# Cln3Δex7/8 versus control microglia from 3-month-old mice

Microglia were isolated from mouse brain by CD11b magnetic sorting. Cells from 3-month-old mice homozygous for Cln3Δex7/8 were compared with cells from wild-type or heterozygous littermates. Cln3Δex7/8 deletes exons 7 and 8 of the gene for battenin, a lysosomal membrane protein, and reproduces the most common mutation in juvenile Batten disease (CLN3 neuronal ceroid lipofuscinosis).

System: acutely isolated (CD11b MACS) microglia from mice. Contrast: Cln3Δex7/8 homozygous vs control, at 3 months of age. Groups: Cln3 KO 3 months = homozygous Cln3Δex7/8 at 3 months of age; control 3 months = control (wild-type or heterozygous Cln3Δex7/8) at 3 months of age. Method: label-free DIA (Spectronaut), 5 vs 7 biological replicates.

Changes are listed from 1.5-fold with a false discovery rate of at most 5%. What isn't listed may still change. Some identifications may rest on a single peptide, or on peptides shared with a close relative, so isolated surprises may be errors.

Of 5012 proteins compared, 52 were higher and 11 lower in “Cln3 KO 3 months” than in “control 3 months”.

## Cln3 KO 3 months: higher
{"gene": "Ttyh3", "accession": "Q6P5F7", "protein": "Protein tweety homolog 3", "fold_change": "13-fold", "consistent_replicates": "5/5", "q": "1e-07"}
{"gene": "Pttg1ip", "accession": "Q8R143", "protein": "Pituitary tumor-transforming gene 1 protein-interacting protein", "fold_change": "9.3-fold", "consistent_replicates": "5/5", "q": "1e-09"}
{"gene": "Atp6v0c", "accession": "P63082", "protein": "V-type proton ATPase 16 kDa proteolipid subunit c", "fold_change": "4.7-fold", "consistent_replicates": "5/5", "q": "2e-06"}
{"gene": "Tmem256", "accession": "Q5F285", "protein": "Transmembrane protein 256", "fold_change": "3.3-fold", "consistent_replicates": "5/5", "q": "2e-06"}
{"gene": "Edil3", "accession": "O35474", "protein": "EGF-like repeat and discoidin I-like domain-containing protein 3", "fold_change": "3-fold", "consistent_replicates": "5/5", "q": 0.001}
{"gene": "Psap", "accession": "Q61207", "protein": "Prosaposin", "fold_change": "2.6-fold", "consistent_replicates": "5/5", "q": "1e-07"}
{"gene": "Tspan7", "accession": "Q62283", "protein": "Tetraspanin-7", "fold_change": "2.5-fold", "consistent_replicates": "5/5", "q": 0.04}
{"gene": "Stk11ip", "accession": "Q3TAA7", "protein": "Serine/threonine-protein kinase 11-interacting protein", "fold_change": "2.4-fold", "consistent_replicates": "5/5", "q": "8e-07"}
{"gene": "Mfge8", "accession": "P21956", "protein": "Lactadherin", "fold_change": "2.4-fold", "consistent_replicates": "5/5", "q": 0.0001}
{"gene": "Slc36a1", "accession": "Q8K4D3", "protein": "Proton-coupled amino acid transporter 1", "fold_change": "2.4-fold", "consistent_replicates": "5/5", "q": "2e-05"}
{"gene": "Slc2a8", "accession": "Q9JIF3", "protein": "Solute carrier family 2, facilitated glucose transporter member 8", "fold_change": "2.1-fold", "consistent_replicates": "5/5", "q": "8e-05"}
{"gene": "Slc15a4", "accession": "Q91W98", "protein": "Solute carrier family 15 member 4", "fold_change": "2.1-fold", "consistent_replicates": "5/5", "q": 0.0002}
{"gene": "Npc1", "accession": "O35604", "protein": "NPC intracellular cholesterol transporter 1", "fold_change": "2.1-fold", "consistent_replicates": "5/5", "q": "2e-07"}
{"gene": "Ap5b1", "accession": "Q3TAP4", "protein": "AP-5 complex subunit beta-1", "fold_change": "2.1-fold", "consistent_replicates": "5/5", "q": "2e-06"}
{"gene": "Dram2", "accession": "Q9CR48", "protein": "DNA damage-regulated autophagy modulator protein 2", "fold_change": "2-fold", "consistent_replicates": "5/5", "q": 0.0003}
{"gene": "P2rx4", "accession": "Q9JJX6", "protein": "P2X purinoceptor 4", "fold_change": "2-fold", "consistent_replicates": "5/5", "q": 0.003}
{"gene": "Tmem192", "accession": "Q9CXT7", "protein": "Transmembrane protein 192", "fold_change": "2-fold", "consistent_replicates": "5/5", "q": 0.02}
{"gene": "Lamtor2", "accession": "Q9JHS3", "protein": "Ragulator complex protein LAMTOR2", "fold_change": "1.9-fold", "consistent_replicates": "5/5", "q": 0.0003}
{"gene": "Acp2", "accession": "P24638", "protein": "Lysosomal acid phosphatase", "fold_change": "1.9-fold", "consistent_replicates": "5/5", "q": 0.0005}
{"gene": "Tmem104", "accession": "Q3TB48", "protein": "Transmembrane protein 104", "fold_change": "1.9-fold", "consistent_replicates": "5/5", "q": "2e-05"}
{"gene": "Hexb", "accession": "P20060", "protein": "Beta-hexosaminidase subunit beta", "fold_change": "1.9-fold", "consistent_replicates": "5/5", "q": "2e-06"}
{"gene": "Atp13a2", "accession": "Q9CTG6", "protein": "Polyamine-transporting ATPase 13A2", "fold_change": "1.9-fold", "consistent_replicates": "5/5", "q": 0.0005}
{"gene": "Spg11", "accession": "Q3UHA3", "protein": "Spatacsin", "fold_change": "1.9-fold", "consistent_replicates": "5/5", "q": "4e-05"}
{"gene": "Tpp1", "accession": "O89023", "protein": "Tripeptidyl-peptidase 1", "fold_change": "1.8-fold", "consistent_replicates": "5/5", "q": 0.0002}
{"gene": "Abcb6", "accession": "Q9DC29", "protein": "ATP-binding cassette sub-family B member 6", "fold_change": "1.8-fold", "consistent_replicates": "5/5", "q": 0.004}
{"gene": "Ap5z1", "accession": "Q3U829", "protein": "AP-5 complex subunit zeta-1", "fold_change": "1.8-fold", "consistent_replicates": "5/5", "q": "3e-06"}
{"gene": "Glmp", "accession": "Q9JHJ3", "protein": "Glycosylated lysosomal membrane protein", "fold_change": "1.8-fold", "consistent_replicates": "5/5", "q": 0.002}
{"gene": "Rragc", "accession": "Q99K70", "protein": "Ras-related GTP-binding protein C", "fold_change": "1.8-fold", "consistent_replicates": "5/5", "q": "3e-05"}
{"gene": "Lamtor3", "accession": "O88653", "protein": "Ragulator complex protein LAMTOR3", "fold_change": "1.8-fold", "consistent_replicates": "5/5", "q": "2e-06"}
{"gene": "Scarb2", "accession": "O35114", "protein": "Lysosome membrane protein 2", "fold_change": "1.7-fold", "consistent_replicates": "5/5", "q": "2e-05"}
{"gene": "Lamtor5", "accession": "Q9D1L9", "protein": "Ragulator complex protein LAMTOR5", "fold_change": "1.7-fold", "consistent_replicates": "5/5", "q": "1e-06"}
{"gene": "Stard3nl", "accession": "Q9DCI3", "protein": "STARD3 N-terminal-like protein", "fold_change": "1.7-fold", "consistent_replicates": "5/5", "q": "2e-05"}
{"gene": "Mgat1", "accession": "P27808", "protein": "Alpha-1,3-mannosyl-glycoprotein 2-beta-N-acetylglucosaminyltransferase", "fold_change": "1.7-fold", "consistent_replicates": "5/5", "q": 0.006}
{"gene": "Rraga", "accession": "Q80X95", "protein": "Ras-related GTP-binding protein A", "fold_change": "1.7-fold", "consistent_replicates": "5/5", "q": "2e-05"}
{"gene": "Lamtor1", "accession": "Q9CQ22", "protein": "Ragulator complex protein LAMTOR1", "fold_change": "1.7-fold", "consistent_replicates": "5/5", "q": "5e-06"}
{"gene": "Tlr3", "accession": "Q99MB1", "protein": "Toll-like receptor 3", "fold_change": "1.6-fold", "consistent_replicates": "5/5", "q": "5e-05"}
{"gene": "Rptor", "accession": "Q8K4Q0", "protein": "Regulatory-associated protein of mTOR", "fold_change": "1.6-fold", "consistent_replicates": "5/5", "q": "3e-06"}
{"gene": "Lamp1", "accession": "P11438", "protein": "Lysosome-associated membrane glycoprotein 1", "fold_change": "1.6-fold", "consistent_replicates": "5/5", "q": "9e-05"}
{"gene": "Nbeal2", "accession": "Q6ZQA0", "protein": "Neurobeachin-like protein 2", "fold_change": "1.6-fold", "consistent_replicates": "5/5", "q": 0.02}
{"gene": "Gusb", "accession": "P12265", "protein": "Beta-glucuronidase", "fold_change": "1.6-fold", "consistent_replicates": "5/5", "q": 0.02}
{"gene": "Slc29a3", "accession": "Q99P65", "protein": "Equilibrative nucleoside transporter 3", "fold_change": "1.6-fold", "consistent_replicates": "5/5", "q": "5e-05"}
{"gene": "Slc31a1", "accession": "Q8K211", "protein": "High affinity copper uptake protein 1", "fold_change": "1.6-fold", "consistent_replicates": "5/5", "q": 0.0003}
{"gene": "Spns1", "accession": "Q8R0G7", "protein": "Protein spinster homolog 1", "fold_change": "1.6-fold", "consistent_replicates": "5/5", "q": 0.0003}
{"gene": "Gns", "accession": "Q8BFR4", "protein": "N-acetylglucosamine-6-sulfatase", "fold_change": "1.5-fold", "consistent_replicates": "5/5", "q": "6e-05"}
{"gene": "Mios", "accession": "Q8VE19", "protein": "GATOR2 complex protein MIOS", "fold_change": "1.5-fold", "consistent_replicates": "5/5", "q": 0.006}
{"gene": "Lamp2", "accession": "P17047", "protein": "Lysosome-associated membrane glycoprotein 2", "fold_change": "1.5-fold", "consistent_replicates": "5/5", "q": 0.0001}
{"gene": "Sppl2a", "accession": "Q9JJF9", "protein": "Signal peptide peptidase-like 2A", "fold_change": "1.5-fold", "consistent_replicates": "5/5", "q": 0.01}
{"gene": "Ctsz", "accession": "Q9WUU7", "protein": "Cathepsin Z", "fold_change": "1.5-fold", "consistent_replicates": "5/5", "q": 0.0001}
{"gene": "Pign", "accession": "Q9R1S3", "protein": "GPI ethanolamine phosphate transferase 1", "fold_change": "1.5-fold", "consistent_replicates": "5/5", "q": 0.009}
{"gene": "Hexa", "accession": "P29416", "protein": "Beta-hexosaminidase subunit alpha", "fold_change": "1.5-fold", "consistent_replicates": "5/5", "q": 0.001}
{"gene": "Flot1", "accession": "O08917", "protein": "Flotillin-1", "fold_change": "1.5-fold", "consistent_replicates": "5/5", "q": 0.01}
{"gene": "Clcn7", "accession": "O70496", "protein": "H(+)/Cl(-) exchange transporter 7", "fold_change": "1.5-fold", "consistent_replicates": "5/5", "q": 0.0005}

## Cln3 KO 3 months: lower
{"gene": "Mrpl2", "protein_id": "Q9D773", "protein": "Large ribosomal subunit protein uL2m", "fold_change": "3.9-fold", "consistent_replicates": "3/3", "q": 0.02}
{"gene": "Neu4", "protein_id": "Q8BZL1", "protein": "Sialidase-4", "fold_change": "3.8-fold", "consistent_replicates": "5/5", "q": "2e-06"}
{"gene": "Mobp", "protein_id": "Q9D2P8", "protein": "Myelin-associated oligodendrocyte basic protein", "fold_change": "2.7-fold", "consistent_replicates": "5/5", "q": 0.002}
{"gene": "Naaa", "protein_id": "Q9D7V9", "protein": "N-acylethanolamine-hydrolyzing acid amidase", "fold_change": "2.4-fold", "consistent_replicates": "5/5", "q": "1e-06"}
{"gene": "Gja1", "protein_id": "P23242", "protein": "Gap junction alpha-1 protein", "fold_change": "2.3-fold", "consistent_replicates": "5/5", "q": "2e-05"}
{"gene": "Rnf123", "protein_id": "Q5XPI3", "protein": "E3 ubiquitin-protein ligase RNF123", "fold_change": "2.1-fold", "consistent_replicates": "5/5", "q": 0.05}
{"gene": "Ppt1", "protein_id": "O88531", "protein": "Palmitoyl-protein thioesterase 1", "fold_change": "2-fold", "consistent_replicates": "5/5", "q": "7e-07"}
{"gene": "Smpd1", "protein_id": "Q04519", "protein": "Sphingomyelin phosphodiesterase", "fold_change": "1.9-fold", "consistent_replicates": "5/5", "q": 0.0002}
{"gene": "Ptgr3", "protein_id": "Q8BGC4", "protein": "Prostaglandin reductase-3", "fold_change": "1.7-fold", "consistent_replicates": "5/5", "q": "4e-06"}
{"gene": "Lmna", "protein_id": "P48678", "protein": "Prelamin-A/C", "fold_change": "1.5-fold", "consistent_replicates": "5/5", "q": 0.02}

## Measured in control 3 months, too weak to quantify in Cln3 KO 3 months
{"gene_name": "Ncbp3", "accession": "Q8BZR9", "description": "Nuclear cap-binding protein subunit 3", "replicates_detected": "6/7"}

The higher proteins are mostly lysosomal: prosaposin, Npc1, Lamp2, Tpp1, beta-glucuronidase and the V-ATPase subunit Atp6v0c, together with the lysosome-anchored Ragulator and Rag GTPase components Lamtor2, Rraga and Rragc. Some lysosomal enzymes go the other way, with palmitoyl-protein thioesterase 1, acid sphingomyelinase, Naaa and Neu4 lower in mutant cells. Controls include heterozygous as well as wild-type littermates.